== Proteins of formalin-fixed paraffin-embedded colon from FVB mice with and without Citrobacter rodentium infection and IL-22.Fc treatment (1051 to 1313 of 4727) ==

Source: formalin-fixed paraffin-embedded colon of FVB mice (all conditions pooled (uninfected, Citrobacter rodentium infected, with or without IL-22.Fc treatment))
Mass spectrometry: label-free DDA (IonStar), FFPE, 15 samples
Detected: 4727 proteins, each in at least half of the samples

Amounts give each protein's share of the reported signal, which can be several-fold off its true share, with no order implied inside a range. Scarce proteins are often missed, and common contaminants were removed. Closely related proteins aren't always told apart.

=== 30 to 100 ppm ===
gene name,protein
Aars1,"Alanine--tRNA ligase, cytoplasmic"
Abce1,ATP-binding cassette sub-family E member 1
Abcf1,ATP-binding cassette sub-family F member 1
Acat2,"Acetyl-CoA acetyltransferase, cytosolic"
Acsl5,Long-chain-fatty-acid--CoA ligase 5
Acss1,"Acetyl-coenzyme A synthetase 2-like, mitochondrial"
Adam10,Disintegrin and metalloproteinase domain-containing protein 10
Add1,Alpha-adducin
Afdn,Afadin
Ago2,Protein argonaute-2
Ahcyl2,Putative adenosylhomocysteinase 3
Ahsg,Alpha-2-HS-glycoprotein
Aifm1,"Apoptosis-inducing factor 1, mitochondrial"
Akr1b8,Aldose reductase-related protein 2
Akr7a2,Aflatoxin B1 aldehyde reductase member 2
Aldh16a1,Aldehyde dehydrogenase family 16 member A1
Aldh3a2,Aldehyde dehydrogenase family 3 member A2
Aldh5a1,"Succinate-semialdehyde dehydrogenase, mitochondrial"
Anxa5,Annexin A5
Ap1g1,AP-1 complex subunit gamma-1
Ap3b1,AP-3 complex subunit beta-1
Arfgap2,ADP-ribosylation factor GTPase-activating protein 2
Arfgap3,ADP-ribosylation factor GTPase-activating protein 3
Arl8a,ADP-ribosylation factor-like protein 8A
Arpin,Arpin
Asns,Asparagine synthetase [glutamine-hydrolyzing]
Atad3a,ATPase family AAA domain-containing protein 3A
Atp13a1,Endoplasmic reticulum transmembrane helix translocase
Atp2b4,Plasma membrane calcium-transporting ATPase 4
Atp6v1b2,"V-type proton ATPase subunit B, brain isoform"
B3gnt7,"UDP-GlcNAc:betaGal beta-1,3-N-acetylglucosaminyltransferase 7"
Bcap31,B-cell receptor-associated protein 31
Blvra,Biliverdin reductase A
Blvrb,Flavin reductase (NADPH)
Bsg,Basigin
Bspry,B box and SPRY domain-containing protein
Btf3l4,Transcription factor BTF3 homolog 4
Bub3,Mitotic checkpoint protein BUB3
C4b,Complement C4-B
Calu,Calumenin
Cap2,Adenylyl cyclase-associated protein 2
Capn1,Calpain-1 catalytic subunit
Capn13,Calpain-13
Capns2,Calpain small subunit 2
Caprin1,Caprin-1
Capza2,F-actin-capping protein subunit alpha-2
Cars1,"Cysteine--tRNA ligase, cytoplasmic"
Cask,Peripheral plasma membrane protein CASK
Casp3,Caspase-3
Casp7,Caspase-7
Cat,Catalase
Cdc42bpb,Serine/threonine-protein kinase MRCK beta
Ces1c,Carboxylesterase 1C
Cfl2,Cofilin-2
Cgn,Cingulin
Ckap5,Cytoskeleton-associated protein 5
Clint1,Clathrin interactor 1
Cltb,Clathrin light chain B
Cmpk1,UMP-CMP kinase
Cnnm4,Metal transporter CNNM4
Cnot1,CCR4-NOT transcription complex subunit 1
Col15a1,Collagen alpha-1(XV) chain
Col18a1,Collagen alpha-1(XVIII) chain
Cops2,COP9 signalosome complex subunit 2
Cops4,COP9 signalosome complex subunit 4
Cox5a,"Cytochrome c oxidase subunit 5A, mitochondrial"
Cp,Ceruloplasmin
Cpne3,Copine-3
Cpsf6,Cleavage and polyadenylation specificity factor subunit 6
Cpt1a,"Carnitine O-palmitoyltransferase 1, liver isoform"
Cse1l,Exportin-2
Cstf2,Cleavage stimulation factor subunit 2
Ctsa,Lysosomal protective protein
Ctsb,Cathepsin B
Ctsc,Dipeptidyl peptidase 1
Cul5,Cullin-5
Cyct,"Cytochrome c, testis-specific"
Dctn2,Dynactin subunit 2
Ddx19a,ATP-dependent RNA helicase DDX19A
Dmd,Dystrophin
Dnajc7,DnaJ homolog subfamily C member 7
Dnajc8,DnaJ homolog subfamily C member 8
Dnmt1,DNA (cytosine-5)-methyltransferase 1
Dpt,Dermatopontin
Dynll1,"Dynein light chain 1, cytoplasmic"
Eif1a,Eukaryotic translation initiation factor 1A
Eif1ax,"Eukaryotic translation initiation factor 1A, X-chromosomal"
Eif2a,Eukaryotic translation initiation factor 2A
Eif3f,Eukaryotic translation initiation factor 3 subunit F
Eif3g,Eukaryotic translation initiation factor 3 subunit G
Eif4e,Eukaryotic translation initiation factor 4E
Eif4h,Eukaryotic translation initiation factor 4H
Elob,Elongin-B
Eml4,Echinoderm microtubule-associated protein-like 4
Endod1,Endonuclease domain-containing 1 protein
Ephx1,Epoxide hydrolase 1
Etf1,Eukaryotic peptide chain release factor subunit 1
Etfdh,"Electron transfer flavoprotein-ubiquinone oxidoreductase, mitochondrial"
F13a1,Coagulation factor XIII A chain
Fkbp5,Peptidyl-prolyl cis-trans isomerase FKBP5
Fuca2,Plasma alpha-L-fucosidase
Gak,Cyclin-G-associated kinase
Galnt7,N-acetylgalactosaminyltransferase 7
Gng12,Guanine nucleotide-binding protein G(I)/G(S)/G(O) subunit gamma-12
Gps1,COP9 signalosome complex subunit 1
Gsdmc2,Gasdermin-C2
Gsdmd,Gasdermin-D
Gtf2f2,General transcription factor IIF subunit 2
Gtf2i,General transcription factor II-I
Gvin1,Interferon-induced very large GTPase 1
H2-Q10,"H-2 class I histocompatibility antigen, Q10 alpha chain"
H2-Q8,"H-2 class I histocompatibility antigen, Q8 alpha chain"
Hcfc1,Host cell factor 1
Hibch,"3-hydroxyisobutyryl-CoA hydrolase, mitochondrial"
Hmgcs1,"Hydroxymethylglutaryl-CoA synthase, cytoplasmic"
Hmgn5,High mobility group nucleosome-binding domain-containing protein 5
Hnrnpd,Heterogeneous nuclear ribonucleoprotein D0
Hras,GTPase HRas
Hspb6,Heat shock protein beta-6
Ido1,"Indoleamine 2,3-dioxygenase 1"
Irgm1,Immunity-related GTPase family M protein 1
Itga1,Integrin alpha-1
Itpr3,"Inositol 1,4,5-trisphosphate-gated calcium channel ITPR3"
Ivd,"Isovaleryl-CoA dehydrogenase, mitochondrial"
Khdrbs1,"KH domain-containing, RNA-binding, signal transduction-associated protein 1"
Kif2a,Kinesin-like protein KIF2A
Klc4,Kinesin light chain 4
Kpna3,Importin subunit alpha-4
Lasp1,LIM and SH3 domain protein 1
Lgals9,Galectin-9
Lims1,LIM and senescent cell antigen-like-containing domain protein 1
Lims2,LIM and senescent cell antigen-like-containing domain protein 2
Llgl2,LLGL scribble cell polarity complex component 2
Lrp1,Prolow-density lipoprotein receptor-related protein 1
Luc7l2,Putative RNA-binding protein Luc7-like 2
Macroh2a2,Core histone macro-H2A.2
Map2k1,Dual specificity mitogen-activated protein kinase kinase 1
Map4,Microtubule-associated protein 4
Mat1a,S-adenosylmethionine synthase isoform type-1
Mat2b,Methionine adenosyltransferase 2 subunit beta
Mcpt4,Mast cell protease 4
Mfap2,Microfibrillar-associated protein 2
Mri1,Methylthioribose-1-phosphate isomerase
Mrps6,Small ribosomal subunit protein bS6m
Mrto4,mRNA turnover protein 4 homolog
Msmo1,Methylsterol monooxygenase 1
Mta2,Metastasis-associated protein MTA2
Mtarc2,Mitochondrial amidoxime reducing component 2
Mtch2,Mitochondrial carrier homolog 2
Mthfd1l,"Monofunctional C1-tetrahydrofolate synthase, mitochondrial"
Myo5b,Unconventional myosin-Vb
Naa15,"N-alpha-acetyltransferase 15, NatA auxiliary subunit"
Naa50,N-alpha-acetyltransferase 50
Naga,Alpha-N-acetylgalactosaminidase
Nasp,Nuclear autoantigenic sperm protein
Ncln,BOS complex subunit NCLN
Ndrg1,Protein NDRG1
Nhlrc2,NHL repeat-containing protein 2
Nif3l1,NIF3-like protein 1
Nmt1,Glycylpeptide N-tetradecanoyltransferase 1
Nomo1,BOS complex subunit NOMO1
Npl,N-acetylneuraminate lyase
Nudc,Nuclear migration protein nudC
Nudt21,Cleavage and polyadenylation specificity factor subunit 5
Nup93,Nuclear pore complex protein Nup93
Osbp,Oxysterol-binding protein 1
Paics,Bifunctional phosphoribosylaminoimidazole carboxylase/phosphoribosylaminoimidazole succinocarboxamide synthetase
Parp9,Protein mono-ADP-ribosyltransferase PARP9
Pck2,"Phosphoenolpyruvate carboxykinase [GTP], mitochondrial"
Pdia5,Protein disulfide-isomerase A5
Pdlim4,PDZ and LIM domain protein 4
Pepd,Xaa-Pro dipeptidase
Picalm,Phosphatidylinositol-binding clathrin assembly protein
Pls3,Plastin-3
Pmpca,Mitochondrial-processing peptidase subunit alpha
Pnn,Pinin
Pnp,Purine nucleoside phosphorylase
Polr2b,DNA-directed RNA polymerase II subunit RPB2
Ppme1,Protein phosphatase methylesterase 1
Ppp1r1b,Protein phosphatase 1 regulatory subunit 1B
Prkcd,Protein kinase C delta type
Prmt1,Protein arginine N-methyltransferase 1
Psma2,Proteasome subunit alpha type-2
Psmb3,Proteasome subunit beta type-3
Psmb4,Proteasome subunit beta type-4
Psmb5,Proteasome subunit beta type-5
Psmb6,Proteasome subunit beta type-6
Psmc3,26S proteasome regulatory subunit 6A
Psmc4,26S proteasome regulatory subunit 6B
Psmd4,26S proteasome non-ATPase regulatory subunit 4
Psmd5,26S proteasome non-ATPase regulatory subunit 5
Psph,Phosphoserine phosphatase
Ptgr3,Prostaglandin reductase-3
Ptpn11,Tyrosine-protein phosphatase non-receptor type 11
Puf60,Poly(U)-binding-splicing factor PUF60
Pycr2,Pyrroline-5-carboxylate reductase 2
Rab10,Ras-related protein Rab-10
Rab14,Ras-related protein Rab-14
Rab1a,Ras-related protein Rab-1A
Rab2b,Ras-related protein Rab-2B
Rab6b,Ras-related protein Rab-6B
Rbm39,RNA-binding protein 39
Rcc1,Regulator of chromosome condensation
Rpl36a,Large ribosomal subunit protein eL42
Rpl9,Large ribosomal subunit protein uL6
Rps27,Small ribosomal subunit protein eS27
Rps6ka6,Ribosomal protein S6 kinase alpha-6
Rras,Ras-related protein R-Ras
Ruvbl1,RuvB-like 1
S100a10,Protein S100-A10
Sae1,SUMO-activating enzyme subunit 1
Sar1a,Small COPII coat GTPase SAR1A
Sar1b,Small COPII coat GTPase SAR1B
Sbds,Ribosome maturation protein SBDS
Septin8,Septin-8
Serpina1b,Alpha-1-antitrypsin 1-2
Set,Protein SET
Sh3bgrl,Adapter Sh3bgrl
Sh3glb1,Endophilin-B1
Shtn1,Shootin-1
Slc25a10,Mitochondrial dicarboxylate carrier
Slc25a13,"Electrogenic aspartate/glutamate antiporter SLC25A13, mitochondrial"
Slc25a20,Mitochondrial carnitine/acylcarnitine carrier protein
Slmap,Sarcolemmal membrane-associated protein
Smarcc1,SWI/SNF complex subunit SMARCC1
Smc4,Structural maintenance of chromosomes protein 4
Snrnp40,U5 small nuclear ribonucleoprotein 40 kDa protein
Snrpa,U1 small nuclear ribonucleoprotein A
Snrpf,Small nuclear ribonucleoprotein F
Snx9,Sorting nexin-9
Srp54,Signal recognition particle subunit SRP54
Srrt,Serrate RNA effector molecule homolog
Srsf6,Serine/arginine-rich splicing factor 6
St6galnac6,"Alpha-N-acetylgalactosaminide alpha-2,6-sialyltransferase 6"
Stat3,Signal transducer and activator of transcription 3
Stim1,Stromal interaction molecule 1
Stmn1,Stathmin
Sucla2,"Succinate--CoA ligase [ADP-forming] subunit beta, mitochondrial"
Supt16h,FACT complex subunit SPT16
Tap1,Antigen peptide transporter 1
Tcerg1,Transcription elongation regulator 1
Tcof1,Treacle protein
Thop1,Thimet oligopeptidase
Timm44,Mitochondrial import inner membrane translocase subunit TIM44
Tmem214,Transmembrane protein 214
Tmod3,Tropomodulin-3
Tnpo1,Transportin-1
Tnpo2,Transportin-2
Tpr,Nucleoprotein TPR
Ttc38,Tetratricopeptide repeat protein 38
Ubap2,Ubiquitin-associated protein 2
Ube2i,SUMO-conjugating enzyme UBC9
Umps,Uridine 5'-monophosphate synthase
Usp5,Ubiquitin carboxyl-terminal hydrolase 5
Vapb,Vesicle-associated membrane protein-associated protein B
Vat1,Synaptic vesicle membrane protein VAT-1 homolog
Vps28,Vacuolar protein sorting-associated protein 28 homolog
Vwa8,von Willebrand factor A domain-containing protein 8
Wbp11,WW domain-binding protein 11
Wdr5,WD repeat-containing protein 5
Xrn2,5'-3' exoribonuclease 2
Ythdf1,YTH domain-containing family protein 1
Zyx,Zyxin